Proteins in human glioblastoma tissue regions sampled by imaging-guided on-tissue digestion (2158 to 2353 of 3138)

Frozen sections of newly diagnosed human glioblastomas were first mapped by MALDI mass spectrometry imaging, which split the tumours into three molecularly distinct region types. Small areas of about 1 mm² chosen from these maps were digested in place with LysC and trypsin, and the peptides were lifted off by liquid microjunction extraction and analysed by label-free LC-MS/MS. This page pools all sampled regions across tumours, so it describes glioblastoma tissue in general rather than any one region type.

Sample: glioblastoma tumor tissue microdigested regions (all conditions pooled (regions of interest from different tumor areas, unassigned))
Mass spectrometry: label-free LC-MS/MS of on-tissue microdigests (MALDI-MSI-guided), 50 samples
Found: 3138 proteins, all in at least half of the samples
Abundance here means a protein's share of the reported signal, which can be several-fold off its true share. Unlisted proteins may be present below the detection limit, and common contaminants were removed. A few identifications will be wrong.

| rank | symbol | amount (ppm) | seen in |
| --- | --- | --- | --- |
| 2158 | PDE2A | 23 | 31/50 |
| 2159 | GLYR1 | 23 | 46/50 |
| 2160 | B3GLCT | 23 | 41/50 |
| 2161 | SIPA1L1 | 23 | 39/50 |
| 2162 | KIAA1586 | 23 | 26/50 |
| 2163 | EIF3D | 23 | 47/50 |
| 2164 | NPTX1 | 23 | 34/50 |
| 2165 | GPD1L | 23 | 40/50 |
| 2166 | DDX24 | 23 | 39/50 |
| 2167 | TNIK | 23 | 32/50 |
| 2168 | TCOF1 | 23 | 46/50 |
| 2169 | SYPL1 | 23 | 30/50 |
| 2170 | FADS2 | 23 | 38/50 |
| 2171 | ADIRF | 23 | 40/50 |
| 2172 | QNG1 | 23 | 44/50 |
| 2173 | ELAVL4 | 22 | 35/50 |
| 2174 | NOVA2 | 22 | 40/50 |
| 2175 | CD2AP | 22 | 41/50 |
| 2176 | RRAGC/RRAGD | 22 | 46/50 |
| 2177 | TMED9 | 22 | 41/50 |
| 2178 | GATAD2B | 22 | 49/50 |
| 2179 | C6 | 22 | 39/50 |
| 2180 | HOMER1 | 22 | 28/50 |
| 2181 | BCAT1 | 22 | 39/50 |
| 2182 | MCM5 | 22 | 38/50 |
| 2183 | DYNLT1 | 22 | 40/50 |
| 2184 | NUP54 | 22 | 43/50 |
| 2185 | MCM2 | 22 | 37/50 |
| 2186 | ARL8B | 22 | 41/50 |
| 2187 | SQSTM1 | 22 | 46/50 |
| 2188 | FAM98A | 22 | 46/50 |
| 2189 | PPBP | 22 | 32/50 |
| 2190 | UBE2H | 22 | 45/50 |
| 2191 | BAZ1B | 22 | 44/50 |
| 2192 | C1S | 22 | 35/50 |
| 2193 | USP8 | 22 | 50/50 |
| 2194 | RAB6B | 22 | 39/50 |
| 2195 | TP53I11 | 22 | 26/50 |
| 2196 | ACAD9 | 22 | 42/50 |
| 2197 | DERA | 22 | 45/50 |
| 2198 | PTGS1 | 22 | 37/50 |
| 2199 | LEMD2 | 22 | 47/50 |
| 2200 | NUP50 | 22 | 41/50 |
| 2201 | PALS2 | 22 | 42/50 |
| 2202 | PKN1 | 22 | 48/50 |
| 2203 | PARVA | 22 | 42/50 |
| 2204 | RBM10 | 22 | 44/50 |
| 2205 | WDR47 | 22 | 38/50 |
| 2206 | RPA2 | 22 | 29/50 |
| 2207 | DPP7 | 22 | 44/50 |
| 2208 | CAMKV | 22 | 28/50 |
| 2209 | EIF3M | 22 | 42/50 |
| 2210 | VPS26A | 22 | 41/50 |
| 2211 | EML2 | 22 | 42/50 |
| 2212 | UAP1L1 | 21 | 47/50 |
| 2213 | SMARCE1 | 21 | 39/50 |
| 2214 | WNK1 | 21 | 42/50 |
| 2215 | GFM1 | 21 | 45/50 |
| 2216 | SPR | 21 | 47/50 |
| 2217 | PRPF40A | 21 | 39/50 |
| 2218 | CPLX2 | 21 | 26/50 |
| 2219 | RNF213 | 21 | 35/50 |
| 2220 | CC2D1A | 21 | 46/50 |
| 2221 | AUH | 21 | 38/50 |
| 2222 | KDM6B | 21 | 40/50 |
| 2223 | CSK | 21 | 46/50 |
| 2224 | GORASP2 | 21 | 46/50 |
| 2225 | WDR13 | 21 | 43/50 |
| 2226 | TAP2 | 21 | 39/50 |
| 2227 | ECPAS | 21 | 45/50 |
| 2228 | FAM114A2 | 21 | 46/50 |
| 2229 | AGO1 | 21 | 44/50 |
| 2230 | SLC27A1 | 21 | 40/50 |
| 2231 | SNX18 | 21 | 44/50 |
| 2232 | SELENOF | 21 | 44/50 |
| 2233 | PRRC2C | 21 | 48/50 |
| 2234 | RAPGEF2 | 21 | 43/50 |
| 2235 | MRE11 | 21 | 48/50 |
| 2236 | RAE1 | 21 | 39/50 |
| 2237 | STK32C | 21 | 26/50 |
| 2238 | GNB5 | 21 | 28/50 |
| 2239 | CFI | 21 | 37/50 |
| 2240 | FAM114A1 | 21 | 44/50 |
| 2241 | PPP2R5E | 21 | 45/50 |
| 2242 | SYNGAP1 | 21 | 27/50 |
| 2243 | SCARB2 | 21 | 37/50 |
| 2244 | IGFBP7 | 21 | 33/50 |
| 2245 | TRMT10C | 21 | 43/50 |
| 2246 | COA6 | 21 | 29/50 |
| 2247 | HMOX1 | 21 | 48/50 |
| 2248 | PODXL | 21 | 47/50 |
| 2249 | CHDH | 21 | 43/50 |
| 2250 | ATAD1 | 21 | 41/50 |
| 2251 | INPP4A | 20 | 45/50 |
| 2252 | WASH3P/WASH2P/WASH6P/… | 20 | 47/50 |
| 2253 | PCLO | 20 | 26/50 |
| 2254 | HSPA13 | 20 | 45/50 |
| 2255 | KIF13B | 20 | 44/50 |
| 2256 | LSAMP | 20 | 38/50 |
| 2257 | NUDT16 | 20 | 35/50 |
| 2258 | RIC8A | 20 | 44/50 |
| 2259 | ORM2 | 20 | 32/50 |
| 2260 | PSMA3 | 20 | 38/50 |
| 2261 | SUMO2/SUMO4/SUMO3 | 20 | 27/50 |
| 2262 | PLIN2 | 20 | 31/50 |
| 2263 | GALNT2 | 20 | 39/50 |
| 2264 | DLG4 | 20 | 36/50 |
| 2265 | ACSL1 | 20 | 47/50 |
| 2266 | CADM1 | 20 | 38/50 |
| 2267 | YTHDF3 | 20 | 48/50 |
| 2268 | GCLM | 20 | 44/50 |
| 2269 | SMAP2 | 20 | 42/50 |
| 2270 | RAP1GAP | 20 | 35/50 |
| 2271 | EIF2B1 | 20 | 44/50 |
| 2272 | SERPINB9 | 20 | 41/50 |
| 2273 | CELF2 | 20 | 44/50 |
| 2274 | MANF | 20 | 39/50 |
| 2275 | RABL3 | 20 | 48/50 |
| 2276 | ARHGEF12 | 20 | 43/50 |
| 2277 | SRGAP3 | 20 | 41/50 |
| 2278 | PTPRC | 20 | 44/50 |
| 2279 | MCM6 | 20 | 37/50 |
| 2280 | TMEM43 | 20 | 41/50 |
| 2281 | CADM2 | 20 | 34/50 |
| 2282 | CHID1 | 20 | 41/50 |
| 2283 | RELA | 20 | 39/50 |
| 2284 | HOOK3 | 19 | 49/50 |
| 2285 | YTHDF2 | 19 | 41/50 |
| 2286 | SNRPA | 19 | 37/50 |
| 2287 | PTRH2 | 19 | 46/50 |
| 2288 | VPS16 | 19 | 39/50 |
| 2289 | DARS2 | 19 | 43/50 |
| 2290 | DAAM2 | 19 | 33/50 |
| 2291 | MAPK8IP3 | 19 | 36/50 |
| 2292 | EMC7 | 19 | 39/50 |
| 2293 | GUSB | 19 | 42/50 |
| 2294 | FGF1 | 19 | 38/50 |
| 2295 | ACP2 | 19 | 46/50 |
| 2296 | UBXN1 | 19 | 40/50 |
| 2297 | DHRS4/DHRS4L2 | 19 | 45/50 |
| 2298 | IGBP1 | 19 | 43/50 |
| 2299 | CYB5A | 19 | 36/50 |
| 2300 | ASPA | 19 | 39/50 |
| 2301 | ITGB2 | 19 | 40/50 |
| 2302 | CYP51A1 | 19 | 34/50 |
| 2303 | CSNK2B | 19 | 33/50 |
| 2304 | AFDN | 19 | 38/50 |
| 2305 | SARM1 | 19 | 42/50 |
| 2306 | NEDD4L | 19 | 35/50 |
| 2307 | SNAPIN | 19 | 43/50 |
| 2308 | NUP62 | 19 | 38/50 |
| 2309 | CUL2 | 19 | 45/50 |
| 2310 | SRR | 19 | 44/50 |
| 2311 | CPNE6 | 19 | 37/50 |
| 2312 | RTCA | 19 | 41/50 |
| 2313 | DLG2 | 19 | 38/50 |
| 2314 | RPH3A | 19 | 41/50 |
| 2315 | DRG2 | 19 | 49/50 |
| 2316 | CHLSN | 19 | 41/50 |
| 2317 | PTPN1 | 19 | 44/50 |
| 2318 | ACSL6 | 19 | 32/50 |
| 2319 | SRGAP2/SRGAP2B | 19 | 44/50 |
| 2320 | SEC63 | 19 | 41/50 |
| 2321 | COL6A2 | 19 | 39/50 |
| 2322 | PLXNB1 | 19 | 40/50 |
| 2323 | AIF1 | 19 | 38/50 |
| 2324 | KCNN3 | 19 | 39/50 |
| 2325 | THYN1 | 19 | 36/50 |
| 2326 | CA3 | 19 | 39/50 |
| 2327 | MLC1 | 19 | 42/50 |
| 2328 | Q6ZSR9 | 19 | 37/50 |
| 2329 | NCK2 | 19 | 38/50 |
| 2330 | NAV1 | 18 | 39/50 |
| 2331 | MTAP | 18 | 42/50 |
| 2332 | SPCS3 | 18 | 39/50 |
| 2333 | ACBD7 | 18 | 27/50 |
| 2334 | NUP155 | 18 | 44/50 |
| 2335 | MX1 | 18 | 46/50 |
| 2336 | PPP3CB | 18 | 36/50 |
| 2337 | MYG1 | 18 | 44/50 |
| 2338 | PLD3 | 18 | 42/50 |
| 2339 | VBP1 | 18 | 41/50 |
| 2340 | EXOC6B | 18 | 50/50 |
| 2341 | SMIM20 | 18 | 39/50 |
| 2342 | PIPOX | 18 | 41/50 |
| 2343 | EPN2 | 18 | 42/50 |
| 2344 | RYR2 | 18 | 27/50 |
| 2345 | SYAP1 | 18 | 44/50 |
| 2346 | PPFIA2 | 18 | 31/50 |
| 2347 | SLC2A3/SLC2A14 | 18 | 37/50 |
| 2348 | WDR77 | 18 | 36/50 |
| 2349 | DDX21 | 18 | 44/50 |
| 2350 | ACTR10 | 18 | 47/50 |
| 2351 | ETHE1 | 18 | 36/50 |
| 2352 | PTP4A2 | 18 | 33/50 |
| 2353 | OAS3 | 18 | 37/50 |